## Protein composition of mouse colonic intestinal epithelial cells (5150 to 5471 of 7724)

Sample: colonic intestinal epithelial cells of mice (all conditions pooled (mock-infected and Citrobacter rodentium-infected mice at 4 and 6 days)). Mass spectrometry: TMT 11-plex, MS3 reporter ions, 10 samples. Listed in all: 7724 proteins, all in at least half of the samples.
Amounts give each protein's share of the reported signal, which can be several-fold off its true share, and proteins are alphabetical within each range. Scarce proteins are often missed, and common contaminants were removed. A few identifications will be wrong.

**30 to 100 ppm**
Acot2; Adgrl2; Ago1; Arnt; Brms1; Bst2; C9; Cbfb; Cbr4; Cdk17; Cds2; Cela1; Cers5; Ciao3.
Commd7; Cstf2; Dcaf11; Dnajb6; Dym; Dynlrb1; E2f4; Epn2; Fam210a; Gemin2; Gins1; Glipr2; Hddc2; Hypk.
Igf1r; Il4r; Imp3; Iqsec1; Isca2; Kdm3a; Kif14; Kmt2c; Lama5; Lamtor2; Ldlrap1; Leng9; Lims2; Lmf2.
Med20; Med25; Med29; Mettl2; Mrpl42; Mrpl55; Mrps28; Mto1; Neurl3; Nf2; Nmd3; Nme7; Noc4l; Nrde2.
Ntpcr; Nubp1; Nudt16; P01644 (Ig kappa chain V-V region HP R16.7); P03987 (Ig gamma-3 chain C region); Pip4p1; Plpp2; Ppp1r12c; Rab20; Rab40c; Rab4a; Reep3; Rin2; Rpp38.
Rpusd3; Rsrc1; Secisbp2l; Sfxn2; Shcbp1; Slc2a5; Snx19; Spin1; Srp19; St6galnac2; Tfb1m; Tfdp1; Tmem33; Tp53rkb.
Trappc5; Tspan15; Tspan7; Tubgcp4; Ubn1; Utp23; Vsig1; Wbp2; Wdr77; Zdhhc21; Znf219.

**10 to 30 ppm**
Abhd13; Abo; Acp2; Actbl2; Acvr1b; Adgrf1; Akap8l; Ap3b2; Ap3s2; Ap5z1; Arl6ip1; Arpc3; Arsa; Asxl2; Atp6v1g1; Atxn1l; Bag4; Bcl2l1; Bmp2k; Borcs6; Brwd3; Bud13; Bud23; Cables1; Card14; Card19.
Carnmt1; Casp9; Cavin3; Ccpg1; Cdkn1b; Cdx2; Cep135; Cep43; Ces1c; Cfl2; Chkb; Chmp1b1; Chtf18; Cirbp; Cnnm3; Cnot6l; Coq7; Cox19; Cpne8; Cracr2a; Crybg3; Ctu2; Cyp2d9; Cyp2j6; Dctpp1; Dhx33.
Dnaaf10; Dph2; Echdc2; Ehf; Ell; Eml1; Enpp4; Esrra; Etnk1; Exosc2; Exph5; Fabp4; Fadd; Fam32a; Fbxo11; Fbxo3; Fbxo7; Fgr; Fhip1b; Frmd4b; Ggct; Git2; Gk5; Gpr89; Grpel2; H2-T23.
Hace1; Haus4; Hmox1; Hnf4g; Hps5; Hspa2; Ifi44; Igsf5; Igsf8; Ikbkg; Ilrun; Irf1; Katnb1; Kdm4a; Khdc4; Kif22; Kifbp; Kmt2a; Letmd1; Llgl1; Lrch3; Lsm14a; Lsm8; Ltbp1; Maea; Mak16.
Mapk8; Mbnl3; Mcrs1; Med6; Mettl14; Mid2; Mis12; Mlx; Morc2a; Mrpl14; Mrpl52; Mrps14; Mterf4; Mtmr2; Mtr; Mtrf1l; Ncaph2; Nectin1; Nedd8; Nhp2; Nid1; Nip7; Nr2c2; Ntmt1; Nudt8; Oard1.
Ostc; Pcmtd2; Peli1; Pex11b; Pex11g; Pgap3; Pgap4; Pgrmc1; Phrf1; Pigo; Pip4p2; Pip5k1a; Pir; Pitpnm1; Pld3; Plin2; Pomk; Ppp1r18; Ppt2; Prag1; Prelp; Prg2; Pros1; Psmg1; Psmg2; Pstk.
Pstpip2; Pttg1ip; Pyy; Qtrt1; Rapgefl1; Rbm42; Rc3h1; Rimoc1; Ripk2; Rmnd5a; Rnaseh2b; Rnf121; Rnf126; Rpp30; Rsrc2; Sardh; Scap; Scd2; Sdhaf4; Sec11a; Setx; Sfr1; Sh3bgrl3; Sh3yl1; Sirt1; Slc25a19.
Slc25a37; Slc30a7; Slc38a2; Slc7a5; Slc7a7; Slc9a8; Smtn; Snx12; Sorbs1; Spns1; Spryd7; Steap4; Surf4; Tada3; Taf11; Taf7; Tbp; Tec; Tigar; Tle3; Tlk1; Tmc6; Tmem102; Tmem126b; Traf2; Trmt112.
Trpm7; Tsc22d4; Ttf1; Tusc3; Ubac1; Ubap1; Ubl5; Uqcc2; Vti1a; Wdfy3; Wdr13; Wdr41; Wdr6; Wdr83; Wrn; Yeats4; Yipf1; Yipf4; Zdhhc3.